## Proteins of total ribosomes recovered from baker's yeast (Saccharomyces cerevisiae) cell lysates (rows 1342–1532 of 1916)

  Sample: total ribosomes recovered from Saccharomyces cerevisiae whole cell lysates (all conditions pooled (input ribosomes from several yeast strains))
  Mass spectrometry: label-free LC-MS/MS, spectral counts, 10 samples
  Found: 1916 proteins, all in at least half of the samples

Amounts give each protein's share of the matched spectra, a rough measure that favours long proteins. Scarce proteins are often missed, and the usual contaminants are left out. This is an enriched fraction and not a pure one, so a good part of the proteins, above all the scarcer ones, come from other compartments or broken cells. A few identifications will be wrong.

1342. LSM2, LSM complex subunit LSM2	72 ppm, usual location: nucleus and nucleolus
1343. VPS33, Vacuolar protein sorting-associated protein 33	72 ppm, usual location: vacuole
1344. VCX1, Vacuolar calcium ion transporter	72 ppm, detected in 8 of 10, usual location: vacuole
1345. SAL1, Truncated non-functional calcium-binding mitochondrial carrier SAL1-1	72 ppm, detected in 8 of 10, usual location: mitochondrion
1346. YVC1, Calcium channel YVC1	71 ppm, detected in 9 of 10, usual location: vacuole
1347. IRA2, Inhibitory regulator protein IRA2	71 ppm, detected in 8 of 10, usual location: cytoplasm
1348. UPF3, Nonsense-mediated mRNA decay protein 3	71 ppm, detected in 8 of 10, usual location: nucleus
1349. STE4, Guanine nucleotide-binding protein subunit beta	71 ppm, detected in 9 of 10
1350. YME2, Mitochondrial escape protein 2	71 ppm, detected in 9 of 10, usual location: mitochondrion
1351. SGT2, Small glutamine-rich tetratricopeptide repeat-containing protein 2	71 ppm, detected in 9 of 10, usual location: cytoplasm
1352. RFA2, Replication factor A protein 2	71 ppm, usual location: nucleus
1353. RSC30, Chromatin structure-remodeling complex protein RSC30	71 ppm, usual location: nucleus
1354. MRPL9, Large ribosomal subunit protein uL3m	71 ppm, detected in 8 of 10, usual location: mitochondrion
1355. CYC1, Cytochrome c isoform 1	70 ppm, usual location: mitochondrion
1356. ACK1, Activator of C kinase protein 1	70 ppm
1357. SKP1, Suppressor of kinetochore protein 1	70 ppm, usual location: cytoplasm and nucleus
1358. PET8, Putative mitochondrial carrier protein PET8	70 ppm, detected in 9 of 10, usual location: mitochondrion
1359. KCC4, Probable serine/threonine-protein kinase KCC4	70 ppm, detected in 9 of 10, usual location: bud neck
1360. EFM2, Protein-lysine N-methyltransferase EFM2	70 ppm, usual location: cytoplasm
1361. MET12, Methylenetetrahydrofolate reductase 1	70 ppm
1362. ALR1, Magnesium transporter ALR1	69 ppm, detected in 9 of 10, usual location: cell membrane
1363. RPS26B, Small ribosomal subunit protein eS26B	69 ppm, detected in 7 of 10, usual location: cytoplasm
1364. HTS1, Histidine--tRNA ligase, mitochondrial	69 ppm, detected in 9 of 10, usual location: cytoplasm and mitochondrion
1365. PGA2, Processing of GAS1 and ALP protein 2	68 ppm, detected in 7 of 10, usual location: endoplasmic reticulum and nucleus
1366. EXO70, Exocyst complex component EXO70	68 ppm, usual location: cytoplasmic vesicle and secretory vesicle
1367. LEU4/LEU9, 2-isopropylmalate synthase	68 ppm, detected in 8 of 10, usual location: cytoplasm and mitochondrion
1368. FCF1, rRNA-processing protein FCF1	68 ppm, usual location: nucleus and nucleolus
1369. CYC3, Holocytochrome-c synthase	68 ppm, detected in 8 of 10, usual location: mitochondrion
1370. YMR099C, Glucose-6-phosphate 1-epimerase	68 ppm
1371. LSM12, Protein LSM12	67 ppm, detected in 9 of 10, usual location: cytoplasm and nucleus
1372. MYO5, Myosin-5	67 ppm, detected in 9 of 10, usual location: cytoplasm and cytoskeleton
1373. ADO1, Adenosine kinase	67 ppm
1374. SMC5, Structural maintenance of chromosomes protein 5	67 ppm, detected in 9 of 10, usual location: nucleus and chromosome
1375. BNI1, Protein BNI1	67 ppm, detected in 9 of 10, usual location: cell membrane and cell projection
1376. SMC4, Structural maintenance of chromosomes protein 4	67 ppm, usual location: nucleus and cytoplasm
1377. DLD1, D-lactate dehydrogenase [cytochrome] 1, mitochondrial	67 ppm, detected in 8 of 10, usual location: mitochondrion
1378. CFD1, Cytosolic Fe-S cluster assembly factor CFD1	67 ppm, detected in 8 of 10, usual location: cytoplasm
1379. RPB10, DNA-directed RNA polymerases I, II, and III subunit RPABC5	67 ppm, detected in 9 of 10, usual location: nucleus and nucleolus
1380. TOP1, DNA topoisomerase 1	67 ppm, detected in 9 of 10, usual location: nucleus and nucleolus
1381. COX9, Cytochrome c oxidase subunit 9, mitochondrial	66 ppm, usual location: mitochondrion
1382. ZPR1, Zinc finger chaperone ZPR1	66 ppm, detected in 9 of 10, usual location: cytoplasm and nucleus
1383. RTT10, tRNA (34-2'-O)-methyltransferase regulator RTT10	66 ppm, usual location: cytoplasm and endosome
1384. SKI8, Antiviral protein SKI8	66 ppm, detected in 7 of 10, usual location: cytoplasm and nucleus
1385. APE1, Vacuolar aminopeptidase 1	66 ppm, detected in 9 of 10, usual location: vacuole
1386. SUR7, Protein SUR7	65 ppm, detected in 9 of 10, usual location: cell membrane
1387. YNL193W, Uncharacterized protein YNL193W	65 ppm, detected in 9 of 10
1388. HSH49, Protein HSH49	65 ppm, detected in 9 of 10, usual location: nucleus
1389. AGC1, Mitochondrial aspartate-glutamate transporter AGC1	65 ppm, detected in 9 of 10, usual location: mitochondrion
1390. UBP15, Ubiquitin carboxyl-terminal hydrolase 15	65 ppm, detected in 9 of 10, usual location: cytoplasm and cytosol
1391. CUL3, Cullin-3	65 ppm, detected in 9 of 10
1392. CYM1, Presequence protease, mitochondrial	65 ppm, usual location: mitochondrion
1393. AIM36, Altered inheritance of mitochondria protein 36, mitochondrial	64 ppm, detected in 9 of 10, usual location: mitochondrion
1394. POP8, Ribonucleases P/MRP protein subunit POP8	64 ppm, detected in 8 of 10, usual location: nucleus
1395. RSC6, Chromatin structure-remodeling complex protein RSC6	64 ppm, detected in 9 of 10, usual location: nucleus
1396. PIS1, CDP-diacylglycerol--inositol 3-phosphatidyltransferase	64 ppm, detected in 9 of 10, usual location: microsome membrane and endoplasmic reticulum
1397. ARP5, Actin-related protein 5	64 ppm, usual location: nucleus
1398. MAK3, N-alpha-acetyltransferase 30	64 ppm, detected in 9 of 10, usual location: cytoplasm and nucleus
1399. AHA1, Hsp90 co-chaperone AHA1	64 ppm, usual location: cytoplasm
1400. BAT2, Branched-chain-amino-acid aminotransferase, cytosolic	64 ppm, detected in 9 of 10, usual location: cytoplasm
1401. GEF1, Anion/proton exchange transporter GEF1	64 ppm, detected in 9 of 10, usual location: Golgi and endosome membrane
1402. BUD7, Bud site selection protein 7	64 ppm, detected in 9 of 10, usual location: Golgi
1403. MRX1, MIOREX complex component 1	64 ppm, usual location: mitochondrion
1404. ALT1, Alanine aminotransferase, mitochondrial	64 ppm, detected in 8 of 10, usual location: mitochondrion
1405. TCA17, TRAPP-associated protein TCA17	64 ppm, detected in 9 of 10, usual location: Golgi
1406. PIC2, Mitochondrial phosphate carrier protein 2	64 ppm, detected in 8 of 10, usual location: mitochondrion
1407. SHB17, Sedoheptulose 1,7-bisphosphatase	63 ppm, detected in 9 of 10, usual location: cytoplasm and nucleus
1408. BUD14, Bud site selection protein 14	63 ppm
1409. SMD3, Small nuclear ribonucleoprotein Sm D3	63 ppm, usual location: cytoplasm and cytosol
1410. MTM1, Mitochondrial carrier protein MTM1	63 ppm, detected in 8 of 10, usual location: mitochondrion
1411. SNF4, 5'-AMP-activated protein kinase subunit gamma	63 ppm, usual location: nucleus and cytoplasm
1412. YIP1, Protein transport protein YIP1	63 ppm, usual location: endoplasmic reticulum and Golgi
1413. KEI1, Inositol phosphorylceramide synthase regulatory subunit KEI1	63 ppm, detected in 9 of 10, usual location: Golgi
1414. IRC22, Increased recombination centers protein 22	63 ppm, usual location: endoplasmic reticulum
1415. CTR9, RNA polymerase-associated protein CTR9	63 ppm, detected in 9 of 10, usual location: nucleus and nucleoplasm
1416. GET4, Golgi to ER traffic protein 4	62 ppm, usual location: cytoplasm
1417. RPA34, DNA-directed RNA polymerase I subunit RPA34	62 ppm, detected in 8 of 10, usual location: nucleus and nucleolus
1418. PHO91, Low-affinity phosphate transporter PHO91	62 ppm, detected in 7 of 10, usual location: vacuole
1419. ECM32, Putative ATP-dependent RNA helicase ECM32	62 ppm, usual location: cytoplasm
1420. NFS1, Cysteine desulfurase, mitochondrial	62 ppm, usual location: mitochondrion
1421. VMA7, V-type proton ATPase subunit F	62 ppm, usual location: vacuole
1422. NVJ2, Nucleus-vacuole junction protein 2	62 ppm, detected in 9 of 10, usual location: endoplasmic reticulum and nucleus
1423. GAB1, GPI transamidase component GAB1	62 ppm, detected in 8 of 10, usual location: endoplasmic reticulum
1424. QNS1, Glutamine-dependent NAD(+) synthetase	62 ppm, detected in 8 of 10
1425. POL31, DNA polymerase delta small subunit	62 ppm, usual location: nucleus
1426. AIM24, Altered inheritance of mitochondria protein 24, mitochondrial	62 ppm, usual location: mitochondrion
1427. PPZ1, Serine/threonine-protein phosphatase PP-Z1	62 ppm, detected in 9 of 10
1428. YLR407W, Uncharacterized protein YLR407W	61 ppm, detected in 9 of 10, usual location: cytoplasm and cell cortex
1429. TMA22, Translation machinery-associated protein 22	61 ppm, detected in 9 of 10, usual location: cytoplasm
1430. AEP2, ATPase expression protein 2, mitochondrial	61 ppm, detected in 8 of 10, usual location: mitochondrion
1431. YPK3, Serine/threonine-protein kinase YPK3	61 ppm, detected in 9 of 10, usual location: cytoplasm
1432. ALO1, D-arabinono-1,4-lactone oxidase	61 ppm, detected in 9 of 10, usual location: mitochondrion
1433. MRPL36, Large ribosomal subunit protein bL31m	60 ppm, usual location: mitochondrion
1434. SEC39, Protein transport protein SEC39	60 ppm, usual location: endoplasmic reticulum
1435. SVP26, Protein SVP26	60 ppm, usual location: Golgi
1436. TIM21, Mitochondrial import inner membrane translocase subunit TIM21	60 ppm, detected in 7 of 10, usual location: mitochondrion
1437. YBL028C, UPF0642 protein YBL028C	60 ppm, detected in 7 of 10
1438. SLM4, Protein SLM4	60 ppm, detected in 9 of 10, usual location: vacuole
1439. RSC58, Chromatin structure-remodeling complex protein RSC58	59 ppm, usual location: nucleus
1440. PHO81, Phosphate system positive regulatory protein PHO81	59 ppm, detected in 7 of 10, usual location: cytoplasm and nucleus
1441. RAM2, Protein farnesyltransferase/geranylgeranyltransferase type-1 subunit alpha	59 ppm, usual location: cytoplasm
1442. MRPS12, Small ribosomal subunit protein uS12m	59 ppm, detected in 9 of 10, usual location: mitochondrion
1443. PIH1, Protein interacting with Hsp90 1	59 ppm, detected in 8 of 10, usual location: cytoplasm and nucleus
1444. MNN5, Alpha-1,2-mannosyltransferase MNN5	58 ppm, usual location: Golgi
1445. FET4, Low-affinity Fe(2+) transport protein	58 ppm, detected in 8 of 10, usual location: membrane
1446. HRB1, Serine/arginine (SR)-type shuttling mRNA binding protein HRB1	58 ppm, usual location: cytoplasm and nucleus
1447. PRP6, Pre-mRNA-splicing factor 6	58 ppm, detected in 8 of 10, usual location: nucleus
1448. RRP7, Ribosomal RNA-processing protein 7	58 ppm, detected in 9 of 10, usual location: nucleus and nucleolus
1449. YGR130C, Uncharacterized protein YGR130C	58 ppm, detected in 9 of 10
1450. LSM1, LSM1-LSM7 complex subunit LSM1	58 ppm, detected in 8 of 10, usual location: nucleus and cytoplasm
1451. STE24, CAAX prenyl protease 1	58 ppm, detected in 8 of 10, usual location: endoplasmic reticulum
1452. DPB2, DNA polymerase epsilon subunit B	57 ppm, usual location: cytoplasm and nucleus
1453. VSB1, Vacuolar basic amino acid transporter VSB1	57 ppm, detected in 7 of 10, usual location: vacuole
1454. BAP3, Valine amino-acid permease	57 ppm, detected in 9 of 10, usual location: membrane
1455. EMC5, ER membrane protein complex subunit 5	57 ppm, detected in 6 of 10, usual location: endoplasmic reticulum
1456. RER1, Protein RER1	57 ppm, detected in 9 of 10, usual location: Golgi
1457. PRP5, Pre-mRNA-processing ATP-dependent RNA helicase PRP5	57 ppm, usual location: nucleus
1458. ERG29, Ergosterol biosynthesis protein 29	57 ppm, detected in 9 of 10, usual location: endoplasmic reticulum
1459. NRP1, Putative RNA-binding protein involved in heterochromatin assembly	57 ppm, detected in 8 of 10, usual location: chromosome and nucleus
1460. SRM1, Guanine nucleotide exchange factor SRM1	57 ppm, detected in 9 of 10, usual location: nucleus
1461. YIF1, Protein transport protein YIF1	57 ppm, detected in 9 of 10, usual location: endoplasmic reticulum and Golgi
1462. BOI2, BEM1-interacting protein 2	57 ppm, detected in 9 of 10, usual location: bud and bud neck
1463. GDH2, NAD-specific glutamate dehydrogenase	57 ppm, detected in 9 of 10
1464. ERP2, Protein ERP2	56 ppm, detected in 7 of 10, usual location: endoplasmic reticulum
1465. YLR118C, Acyl-protein thioesterase 1	56 ppm, detected in 8 of 10, usual location: cytoplasm and nucleus
1466. SPT3, SAGA complex subunit SPT3	56 ppm, detected in 8 of 10, usual location: nucleus and cytoplasm
1467. MED1, Mediator of RNA polymerase II transcription subunit 1	56 ppm, detected in 9 of 10, usual location: nucleus
1468. SMD2, Small nuclear ribonucleoprotein Sm D2	56 ppm, detected in 9 of 10, usual location: nucleus and cytoplasm
1469. RPD3, Histone deacetylase RPD3	56 ppm, detected in 9 of 10, usual location: cytoplasm and nucleus
1470. SNF7, Vacuolar-sorting protein SNF7	55 ppm, detected in 9 of 10, usual location: cytoplasm and endosome membrane
1471. MRPL31, Large ribosomal subunit protein mL60	55 ppm, detected in 9 of 10, usual location: mitochondrion
1472. INA17, Inner membrane assembly complex subunit 17	55 ppm, detected in 8 of 10, usual location: mitochondrion
1473. TRM7, tRNA (cytidine(32)/guanosine(34)-2'-O)-methyltransferase	55 ppm, usual location: cytoplasm
1474. UFO1, Ubiquitin ligase complex F-box protein UFO1	55 ppm, detected in 9 of 10
1475. CKB1, Casein kinase II subunit beta	55 ppm
1476. KIC1, Serine/threonine-protein kinase KIC1	55 ppm, detected in 9 of 10
1477. SNF1, Carbon catabolite-derepressing protein kinase	55 ppm, detected in 8 of 10, usual location: cytoplasm and nucleus
1478. MRP2, Small ribosomal subunit protein uS14m	55 ppm, usual location: mitochondrion
1479. ARO9, Aromatic amino acid aminotransferase 2	55 ppm, detected in 9 of 10, usual location: cytoplasm
1480. MKK1, MAP kinase kinase MKK1/SSP32	55 ppm, detected in 9 of 10
1481. ZWF1, Glucose-6-phosphate 1-dehydrogenase	55 ppm, detected in 8 of 10
1482. SAY1, Steryl acetyl hydrolase 1	55 ppm, detected in 8 of 10, usual location: endoplasmic reticulum
1483. ATG33, Autophagy-related protein 33	54 ppm, usual location: mitochondrion
1484. PRP39, Pre-mRNA-processing factor 39	54 ppm, detected in 9 of 10, usual location: nucleus
1485. RSM22, Ribosome assembly protein RSM22, mitochondrial	54 ppm, usual location: mitochondrion
1486. LEM3, Phospholipid-transporting ATPase accessory subunit LEM3	54 ppm, detected in 8 of 10, usual location: cell membrane
1487. UTP14, U3 small nucleolar RNA-associated protein 14	54 ppm, detected in 8 of 10, usual location: nucleus and nucleolus
1488. MSC3, Meiotic sister-chromatid recombination protein 3	54 ppm, detected in 9 of 10, usual location: cell membrane
1489. ORC2, Origin recognition complex subunit 2	53 ppm, detected in 8 of 10, usual location: nucleus
1490. PMT3, Dolichyl-phosphate-mannose--protein mannosyltransferase 3	53 ppm, detected in 9 of 10, usual location: endoplasmic reticulum
1491. YDL157C, Uncharacterized protein YDL157C, mitochondrial	53 ppm, usual location: mitochondrion
1492. SYF1, Pre-mRNA-splicing factor SYF1	53 ppm, detected in 8 of 10, usual location: nucleus
1493. MGR2, Protein MGR2	53 ppm, detected in 9 of 10, usual location: membrane
1494. AIM6, Altered inheritance of mitochondria protein 6	53 ppm
1495. AIR1, Protein AIR1	53 ppm, detected in 8 of 10, usual location: cytoplasm and nucleus
1496. TTI1, TEL2-interacting protein 1	53 ppm, usual location: cytoplasm and nucleus
1497. LMO1, ELMO family protein LMO1	52 ppm, detected in 8 of 10, usual location: cytoplasm and mitochondrion
1498. RPC31, DNA-directed RNA polymerase III subunit RPC7	52 ppm, detected in 8 of 10, usual location: nucleus
1499. SWP1, Dolichyl-diphosphooligosaccharide--protein glycosyltransferase subunit SWP1	52 ppm, usual location: endoplasmic reticulum
1500. TPD3, Protein phosphatase PP2A regulatory subunit A	52 ppm
1501. RPL15B, Large ribosomal subunit protein eL15B	52 ppm, detected in 7 of 10, usual location: cytoplasm
1502. VID22, Vacuolar import and degradation protein 22	52 ppm, detected in 8 of 10, usual location: cell membrane and nucleus
1503. URA5, Orotate phosphoribosyltransferase 1	52 ppm, detected in 8 of 10
1504. CSG2, Mannosyl phosphorylinositol ceramide synthase regulatory protein CSG2	52 ppm, detected in 9 of 10, usual location: endoplasmic reticulum
1505. NUP57, Nucleoporin NUP57	51 ppm, detected in 8 of 10, usual location: nucleus and nuclear pore complex
1506. MDV1, Mitochondrial division protein 1	51 ppm, detected in 8 of 10, usual location: mitochondrion
1507. QDR3, Quinidine resistance protein 3	51 ppm, detected in 6 of 10, usual location: cell membrane
1508. OXA1, Mitochondrial inner membrane protein OXA1	51 ppm, detected in 8 of 10, usual location: mitochondrion
1509. PAP2, Poly(A) RNA polymerase protein 2	51 ppm, detected in 8 of 10, usual location: nucleus
1510. RAD51, DNA repair protein RAD51	51 ppm, usual location: nucleus and chromosome
1511. DHH1, ATP-dependent RNA helicase DHH1	51 ppm, usual location: cytoplasm and p-body
1512. SCM4, Protein SCM4	50 ppm, detected in 8 of 10, usual location: membrane
1513. IRA1, Inhibitory regulator protein IRA1	50 ppm, usual location: cytoplasm
1514. MAM3, Protein MAM3	50 ppm, detected in 9 of 10, usual location: vacuole
1515. NCE102, Non-classical export protein 2	50 ppm, usual location: cell membrane
1516. CDC42, Cell division control protein 42	50 ppm, detected in 9 of 10, usual location: cell membrane
1517. YIP5, Protein YIP5	50 ppm, detected in 9 of 10, usual location: membrane
1518. TAF3, Transcription initiation factor TFIID subunit 3	50 ppm, detected in 9 of 10, usual location: nucleus
1519. MPM1, Mitochondrial peculiar membrane protein 1	49 ppm, detected in 8 of 10, usual location: mitochondrion
1520. TIP20, Protein transport protein TIP20	49 ppm, detected in 9 of 10, usual location: endoplasmic reticulum
1521. RPC11, DNA-directed RNA polymerase III subunit RPC10	49 ppm, detected in 7 of 10, usual location: nucleus and nucleolus
1522. SWD1, COMPASS component SWD1	48 ppm, detected in 8 of 10, usual location: nucleus and chromosome
1523. IFA38, Very-long-chain 3-oxoacyl-CoA reductase	48 ppm, detected in 9 of 10, usual location: endoplasmic reticulum
1524. PRS2, Ribose-phosphate pyrophosphokinase 2	48 ppm, detected in 8 of 10, usual location: cytoplasm
1525. BER1, SRR1-like protein BER1	48 ppm, usual location: cytoplasm and cytoskeleton
1526. VTC1, Vacuolar transporter chaperone complex subunit 1	48 ppm, detected in 9 of 10, usual location: vacuole and cytoplasm
1527. IMG2, Large ribosomal subunit protein mL49	48 ppm, usual location: mitochondrion
1528. RTT101, Cullin-8	47 ppm, detected in 9 of 10, usual location: cytoplasm and nucleus
1529. CDC11, Cell division control protein 11	47 ppm, detected in 8 of 10, usual location: membrane and bud neck
1530. GRX4/GRX3, Monothiol glutaredoxin-4	47 ppm, detected in 7 of 10
1531. BUD22, Bud site selection protein 22	47 ppm, detected in 9 of 10, usual location: nucleus
1532. FUN30, ATP-dependent helicase FUN30	47 ppm, usual location: nucleus and chromosome